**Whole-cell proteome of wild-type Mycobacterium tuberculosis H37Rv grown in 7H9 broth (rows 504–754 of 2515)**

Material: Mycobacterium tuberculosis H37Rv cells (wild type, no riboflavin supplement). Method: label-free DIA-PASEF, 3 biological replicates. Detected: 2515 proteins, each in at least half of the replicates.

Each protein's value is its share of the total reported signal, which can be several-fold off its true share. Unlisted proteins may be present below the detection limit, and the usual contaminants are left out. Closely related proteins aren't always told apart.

gene,accession,name,abundance (%)
Rv1593c,Rv1593c,Conserved protein,0.049
Rv2005c,P9WLN1,Universal stress protein Rv2005c,0.049
metZ,P9WGB5,O-succinylhomoserine sulfhydrylase,0.049
sir,P9WJ03,Sulfite reductase [ferredoxin],0.049
embR,P9WGJ9,Transcriptional regulatory protein EmbR,0.049
glnE,P9WN27,Bifunctional glutamine synthetase adenylyltransferase/adenylyl-removing enzyme,0.049
ggtB,Rv2394,Probable gamma-glutamyltranspeptidase precursor GgtB (gamma-glutamyltransferase) (glutamyl transpeptidase),0.049
purH,P9WHM7,Bifunctional purine biosynthesis protein PurH,0.049
garA,P9WJA9,Glycogen accumulation regulator GarA,0.049
prpD,O06582,2-methylcitrate dehydratase,0.048
qcrC,P9WP35,Cytochrome bc1 complex cytochrome c subunit,0.048
hemL,P9WMN9,"Glutamate-1-semialdehyde 2,1-aminomutase",0.048
pstP,P9WHW5,Serine/threonine protein phosphatase PstP,0.048
eccB5,P9WNQ9,ESX-5 secretion system ATPase EccB5,0.048
mycP3,O53695,Mycosin-3,0.048
lpqI,L7N6B0,Beta-hexosaminidase LpqI,0.048
Rv3719,Rv3719,Conserved protein,0.048
Rv0296c,Rv0296c,Probable sulfatase,0.048
Rv1097c,Rv1097c,Probable membrane glycine and proline rich protein,0.047
mpt64,P9WIN9,Immunogenic protein MPT64,0.047
nadC,P9WJJ7,Nicotinate-nucleotide pyrophosphorylase [carboxylating],0.047
Rv0637,P9WFJ9,UPF0336 protein Rv0637,0.047
mpt63,P9WIP1,Immunogenic protein MPT63,0.047
gcvT,P9WN51,Aminomethyltransferase,0.047
pca,Rv2967c,Probable pyruvate carboxylase Pca (pyruvic carboxylase),0.047
ligA,P9WNV1,DNA ligase A,0.047
Rv0968,P9WKL9,Uncharacterized protein Rv0968,0.047
pknA,P9WI83,Serine/threonine-protein kinase PknA,0.047
cfp32,P9WIR3,Putative glyoxylase CFP32,0.047
aldC,Rv2858c,Probable aldehyde dehydrogenase AldC,0.047
serS,P9WFT7,Serine--tRNA ligase,0.047
gpmA,P9WIC9,"2,3-bisphosphoglycerate-dependent phosphoglycerate mutase",0.046
Rv0036c,P9WM91,Uncharacterized protein Rv0036c,0.046
Rv2250A,L0TBY6,Protein Rv2250A,0.046
fadE36,Rv3761c,Possible acyl-CoA dehydrogenase FadE36,0.046
dnaX,P9WNT9,DNA polymerase III subunit gamma/tau,0.046
coaBC,P9WNZ1,Coenzyme A biosynthesis bifunctional protein CoaBC,0.046
lprK,Rv0173,Possible Mce-family lipoprotein LprK (Mce-family lipoprotein Mce1E),0.046
trpA,P9WFY1,Tryptophan synthase alpha chain,0.046
Rv0927c,P9WGQ5,Uncharacterized oxidoreductase Rv0927c,0.046
Rv2406c,Rv2406c,Conserved protein,0.046
Rv0464c,Rv0464c,Conserved protein,0.046
hip1,P9WHR3,Serine protease Hip1,0.046
Rv3888c,Rv3888c,Probable conserved membrane protein,0.046
Rv1738,P9WLS3,Uncharacterized protein Rv1738,0.045
metG,P9WFU5,Methionine--tRNA ligase,0.045
tgs4,P9WKC3,Probable diacyglycerol O-acyltransferase Tgs4,0.045
moeZ,P9WMN7,Probable adenylyltransferase/sulfurtransferase MoeZ,0.045
mscL,P9WJN5,Large-conductance mechanosensitive channel,0.045
eccD5,P9WNP9,ESX-5 secretion system protein EccD5,0.045
Rv0688,Rv0688,Putative ferredoxin reductase,0.045
embA,P9WNL9,Probable arabinosyltransferase A,0.045
fadE35,Rv3797,Probable acyl-CoA dehydrogenase FadE35,0.045
pstB2,P9WQK9,Phosphate import ATP-binding protein PstB 2,0.045
tyrA,O69721,Prephenate dehydrogenase,0.045
ppsA,P9WQE7,Phenolphthiocerol/phthiocerol polyketide synthase subunit A,0.045
Rv0458,P9WNY1,Probable aldehyde dehydrogenase,0.045
fadE15,Rv1467c,Probable acyl-CoA dehydrogenase FadE15,0.045
tgs1,P9WKC9,Probable diacyglycerol O-acyltransferase tgs1,0.045
Rv2411c,P9WLA9,Uncharacterized protein Rv2411c,0.045
Rv1118c,Rv1118c,Conserved protein,0.044
Rv2204c,P9WMN5,Protein Rv2204c,0.044
mrp,P9WJN7,Iron-sulfur cluster carrier protein,0.044
mce1C,Rv0171,Mce-family protein Mce1C,0.044
ponA2,Rv3682,,0.044
dnaJ2,P9WNV7,Chaperone protein DnaJ 2,0.044
car,Q50631,Carboxylic acid reductase,0.044
hpf,O05886,Ribosome hibernation promotion factor,0.044
prrA,P9WGM1,Transcriptional regulatory protein PrrA,0.044
Rv3575c,P96857,HTH-type transcriptional regulator Rv3575c,0.044
Rv0048c,P9WM87,Uncharacterized protein Rv0048c,0.044
Rv3716c,P9WNR9,Nucleoid-associated protein Rv3716c,0.044
prfB,P9WHG1,Peptide chain release factor 2,0.044
pheA,P9WIC3,Prephenate dehydratase,0.044
fadE6,Rv0271c,Probable acyl-CoA dehydrogenase FadE6,0.043
cinA,P9WPE3,CinA-like protein,0.043
nadE,P9WJJ3,Glutamine-dependent NAD(+) synthetase,0.043
Rv3485c,Rv3485c,Probable short-chain type dehydrogenase/reductase,0.043
Rv2565,P9WIY7,Uncharacterized NTE family protein Rv2565,0.043
lpqL,P96264,Probable lipoprotein aminopeptidase LpqL,0.043
adk,P9WKF5,Adenylate kinase,0.042
CBD2,P9WLQ1,Cellulose/chitin binding protein Rv1987,0.042
Rv1899c,P9WK29,Uncharacterized protein Rv1899c,0.042
pafB,P9WIM1,Protein PafB,0.042
sugC,P9WQI3,Trehalose import ATP-binding protein SugC,0.042
iniA,P9WJ99,Isoniazid-induced protein IniA,0.042
Rv3237c,Rv3237c,Conserved protein,0.042
pyrR,P9WHK3,Bifunctional protein PyrR,0.042
embC,P9WNL5,Probable arabinosyltransferase C,0.042
Rv2314c,Rv2314c,Conserved protein,0.042
pyrB,P9WIT7,Aspartate carbamoyltransferase catalytic subunit,0.042
Rv2294,P9WQ83,Putative cystathionine beta-lyase,0.042
guaB,P9WKI7,Inosine-5'-monophosphate dehydrogenase,0.042
pks16,O05598,Putative ligase Rv1013,0.041
Rv0045c,I6XU97,Esterase Rv0045c,0.041
Rv2030c,P9WLM1,Uncharacterized protein Rv2030c,0.041
nusA,P9WIV3,Transcription termination/antitermination protein NusA,0.041
Rv2466c,O53193,Thioredoxin-like reductase Rv2466c,0.041
glf,P9WIQ1,UDP-galactopyranose mutase,0.041
gnd2,Rv1122,"Probable 6-phosphogluconate dehydrogenase, decarboxylating Gnd2",0.041
Rv3669,Rv3669,Probable conserved transmembrane protein,0.041
eccCa1,P9WNB3,ESX-1 secretion system protein EccCa1,0.041
Rv3079c,Rv3079c,Conserved protein,0.041
gatA,P9WQA1,Glutamyl-tRNA(Gln) amidotransferase subunit A,0.041
mviN,P9WJK3,Probable peptidoglycan biosynthesis protein MviN,0.041
rhlE,Rv3211,Probable ATP-dependent RNA helicase RhlE,0.041
Rv1060,Rv1060,Unknown protein,0.04
pgi,P9WN69,Glucose-6-phosphate isomerase,0.04
purC,P9WHN1,Phosphoribosylaminoimidazole-succinocarboxamide synthase,0.04
Rv1747,O65934,ABC transporter ATP-binding/permease protein Rv1747,0.04
fadD13,P9WQ37,Long-chain-fatty-acid--CoA ligase FadD13,0.04
TB9.4,Rv3208A,Conserved protein TB9.4,0.04
Rv1279,P9WMV5,Uncharacterized GMC-type oxidoreductase Rv1279,0.04
bagB,I6Y498,ATPase BagB,0.04
rpsR2,P9WH47,Small ribosomal subunit protein bS18B,0.04
zmp1,Rv0198c,Probable zinc metalloprotease Zmp1,0.04
ilvH,P9WKJ3,Putative acetolactate synthase small subunit,0.04
lprF,P9WK47,Putative diacylated glycolipid transporter LprF,0.04
Rv3050c,Rv3050c,Probable transcriptional regulatory protein (probably AsnC-family),0.04
Rv3603c,Rv3603c,Conserved hypothetical alanine and leucine rich protein,0.04
blaC,P9WKD3,Beta-lactamase,0.04
Rv2016,Rv2016,Hypothetical protein,0.04
Rv0338c,Rv0338c,Probable iron-sulfur-binding reductase,0.04
rpiB,P9WKD7,Ribose-5-phosphate isomerase B,0.039
Rv3400,P9WKZ7,Beta-phosphoglucomutase,0.039
carB,P9WPK3,Carbamoyl phosphate synthase large chain,0.039
esxB,P9WNK5,ESAT-6-like protein EsxB,0.039
Rv1978,Rv1978,Conserved protein,0.039
lprC,Rv1275,Possible lipoprotein LprC,0.039
Rv3169,Rv3169,Conserved protein,0.039
cmaA2,P9WPB5,Cyclopropane mycolic acid synthase 2,0.039
Rv2410c,Rv2410c,Conserved protein,0.039
purT,Rv0389,,0.038
Rv0079,P9WMA9,Dormancy associated translation inhibitor,0.038
Rv1722,Rv1722,Possible carboxylase,0.038
argS,P9WFW5,Arginine--tRNA ligase,0.038
umaA,Q6MX39,S-adenosylmethionine-dependent methyltransferase UmaA,0.038
menB,P9WNP5,"1,4-dihydroxy-2-naphthoyl-CoA synthase",0.038
mce1B,Rv0170,Mce-family protein Mce1B,0.038
Rv1856c,P9WGQ1,Putative oxidoreductase Rv1856c,0.038
lipR,P9WK85,Putative acetyl-hydrolase LipR,0.038
ilvE,P9WQ75,Branched-chain-amino-acid aminotransferase,0.038
Rv3510c,Rv3510c,Conserved protein,0.038
apt,P9WQ07,Adenine phosphoribosyltransferase,0.038
Rv3365c,Rv3365c,Conserved protein,0.038
Rv0794c,Rv0794c,Probable oxidoreductase,0.038
ddl,P9WP31,D-alanine--D-alanine ligase,0.038
apeB,P9WHT1,Probable M18 family aminopeptidase 2,0.038
trxA,P9WG67,Thioredoxin,0.038
oppA,P9WGU5,Oligopeptide-binding protein OppA,0.038
lexA,P9WHR7,LexA repressor,0.038
mrr,Rv2528c,Probable restriction system protein Mrr,0.038
fadH,Rv1175c,"Probable NADPH dependent 2,4-dienoyl-CoA reductase FadH (2,4-dienoyl coenzyme A reductase) (4-enoyl-CoA reductase)",0.037
recA,P9WHJ3,Protein RecA,0.037
atpC,P9WPV1,ATP synthase epsilon chain,0.037
Rv0466,Rv0466,Conserved protein,0.037
purB,Rv0777,Probable adenylosuccinate lyase PurB (adenylosuccinase) (ASL) (ASASE),0.037
Rv0139,Rv0139,Possible oxidoreductase,0.037
bcp,P9WIE1,Putative peroxiredoxin Rv2521,0.037
sseC2,P0CG95,Uncharacterized protein Rv0814c,0.037
Rv1458c,Rv1458c,Probable unidentified antibiotic-transport ATP-binding protein ABC transporter,0.037
dapA,P9WP25,4-hydroxy-tetrahydrodipicolinate synthase,0.037
purL,P9WHL7,Phosphoribosylformylglycinamidine synthase subunit PurL,0.036
clpX,P9WPB9,ATP-dependent Clp protease ATP-binding subunit ClpX,0.036
mce1A,Rv0169,Mce-family protein Mce1A,0.036
ndkA,P9WJH7,Nucleoside diphosphate kinase,0.036
Rv2251,Rv2251,Possible flavoprotein,0.036
iniC,P9WJ95,Isoniazid-induced protein IniC,0.036
Rv0221,P9WKB7,Putative diacyglycerol O-acyltransferase Rv0221,0.036
espB,P9WJD9,ESX-1 secretion-associated protein EspB,0.036
carA,P9WPK5,Carbamoyl phosphate synthase small chain,0.036
Rv2557,P9WLA5,Uncharacterized protein Rv2557,0.036
pcd,Rv3293,Probable piperideine-6-carboxilic acid dehydrogenase Pcd (piperideine-6-carboxylate dehydrogenase),0.036
PPE60,Rv3478,PE family protein PPE60,0.036
Rv2219,P9WLI1,Uncharacterized protein Rv2219,0.036
Rv3699,Rv3699,Conserved protein,0.036
Rv2603c,P9WGA5,Probable transcriptional regulatory protein Rv2603c,0.036
Rv1769,Rv1769,Conserved protein,0.036
Rv1627c,Rv1627c,Probable nonspecific lipid-transfer protein,0.036
leuA,P9WQB3,2-isopropylmalate synthase,0.036
espA,P9WJE1,ESX-1 secretion-associated protein EspA,0.036
Rv0176,Rv0176,Probable conserved Mce associated transmembrane protein,0.036
Rv3295,Rv3295,Probable transcriptional regulatory protein (probably TetR-family),0.035
parB,P9WIJ9,Probable chromosome-partitioning protein ParB,0.035
sdhB,Rv3319,,0.035
mmaA2,Q79FX6,Cyclopropane mycolic acid synthase MmaA2,0.035
purA,P9WHN3,Adenylosuccinate synthetase,0.035
Rv0435c,Rv0435c,Putative conserved ATPase,0.035
Rv0940c,P9WKP1,Uncharacterized protein Rv0940c,0.035
dprE2,P9WGS9,Decaprenylphosphoryl-2-keto-beta-D-erythro-pentose reductase,0.035
cysS,P9WFW1,Cysteine--tRNA ligase,0.035
trxB,P9WHH1,Thioredoxin reductase,0.035
aroC,P9WPY1,Chorismate synthase,0.035
ppk2,O05877,GDP-polyphosphate phosphotransferase,0.035
pknG,P9WI73,Serine/threonine-protein kinase PknG,0.035
pyrH,P9WHK5,Uridylate kinase,0.035
Rv0135c,Rv0135c,Possible transcriptional regulatory protein,0.035
adhB,P9WQC7,Alcohol dehydrogenase B,0.035
trpS,P9WFT3,Tryptophan--tRNA ligase,0.035
Rv3049c,Rv3049c,Probable monooxygenase,0.035
Rv1546,P9WLU7,Uncharacterized protein Rv1546,0.035
mmpL7,P9WJU7,Phthiocerol dimycocerosate exporter MmpL7,0.035
ptpB,I6WXK4,Triple specificity protein phosphatase PtpB,0.035
smc,P9WGF3,Chromosome partition protein Smc,0.035
bagA,P9WKX5,ATPase BagA,0.034
hisC,P9WML7,Histidinol-phosphate aminotransferase,0.034
devS,P9WGK3,Oxygen sensor histidine kinase response regulator DevS/DosS,0.034
Rv2766c,Rv2766c,Probable short-chain type dehydrogenase/reductase,0.034
Rv1867,Rv1867,Conserved protein,0.034
mshD,P9WJM7,Mycothiol acetyltransferase,0.034
Rv1288,P9WM39,Esterase Rv1288,0.034
Rv0713,Rv0713,Probable conserved transmembrane protein,0.034
prcA,P9WHU1,Proteasome subunit alpha,0.034
Rv1232c,Rv1232c,Conserved protein,0.034
nuoC,P9WJH3,NADH-quinone oxidoreductase subunit C,0.034
Rv0785,P71838,KsdD-like steroid dehydrogenase Rv0785,0.034
Rv0499,P9WKT9,Uncharacterized protein Rv0499,0.034
Rv2216,P9WGP7,Epimerase family protein Rv2216,0.034
dnaG,P9WNW1,DNA primase,0.034
manA,Rv3255c,Probable mannose-6-phosphate isomerase ManA (phosphomannose isomerase) (phosphomannoisomerase) (PMI) (phosphohexoisomerase) (phosphohexomutase),0.034
pks12,I6XD69,Mycoketide-CoA synthase,0.034
mshC,P9WJM9,L-cysteine:1D-myo-inositol 2-amino-2-deoxy-alpha-D-glucopyranoside ligase,0.034
ceoB,Rv2691,TRK system potassium uptake protein CeoB,0.034
mraZ,P9WJN9,Transcriptional regulator MraZ,0.034
murF,P9WJL1,UDP-N-acetylmuramoyl-tripeptide--D-alanyl-D-alanine ligase,0.034
pmmA,Rv3257c,Probable phosphomannomutase PmmA (PMM) (phosphomannose mutase),0.034
virR,P96277,Vesiculogenesis and immune response regulator,0.034
trkA,P9WFZ3,Trk system potassium uptake protein TrkA,0.033
Rv0307c,Rv0307c,Unknown protein,0.033
Rv2327,Rv2327,Conserved protein,0.033
pknB,P9WI81,Serine/threonine-protein kinase PknB,0.033
moeA1,P9WJQ7,Molybdopterin molybdenumtransferase 1,0.033
mpa,P9WQN5,Proteasome-associated ATPase,0.033
tpiA,P9WG43,Triosephosphate isomerase,0.033
Rv2716,P9WL43,Uncharacterized protein Rv2716,0.033
cysQ,P9WKJ1,3'-phosphoadenosine 5'-phosphate phosphatase,0.033
fadD25,P9WQ45,Putative fatty-acid--CoA ligase fadD25,0.033
Rv3091,Rv3091,Conserved protein,0.033
panC,P9WIL5,Pantothenate synthetase,0.033
zwf2,P9WN73,Glucose-6-phosphate 1-dehydrogenase 2,0.033
Rv1463,Rv1463,Probable conserved ATP-binding protein ABC transporter,0.033
purQ,P9WHL5,Phosphoribosylformylglycinamidine synthase subunit PurQ,0.033
Rv1896c,P9WFH7,Putative S-adenosyl-L-methionine-dependent methyltransferase Rv1896c,0.033
narG,P9WJQ3,Nitrate reductase alpha subunit,0.033
pafA,P9WNU7,Pup--protein ligase,0.033
fadE1,Rv0131c,Probable acyl-CoA dehydrogenase FadE1,0.032
Rv0654,P9WPR5,Carotenoid cleavage oxygenase,0.032
Rv3651,Rv3651,Conserved hypothetical protein,0.032
parA,Rv3918c,Probable chromosome partitioning protein ParA,0.032
metH,O33259,Methionine synthase,0.032
rpmF,P9WH99,Large ribosomal subunit protein bL32,0.032